LPU83_pLPU83d_0403 (Sugar ABC transporter) in Rhizobium favelukesii

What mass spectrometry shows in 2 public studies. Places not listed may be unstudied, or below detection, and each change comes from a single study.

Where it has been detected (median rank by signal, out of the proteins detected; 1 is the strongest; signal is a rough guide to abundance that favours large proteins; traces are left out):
- cultured cells	no. 880 of 3300 (1 study)

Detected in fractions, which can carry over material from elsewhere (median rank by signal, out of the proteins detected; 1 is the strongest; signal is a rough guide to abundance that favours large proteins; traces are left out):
- cultured cells, culture medium	no. 190 of 1000 (1 study)
- cultured cells, cytosol	no. 540 of 1800 (1 study)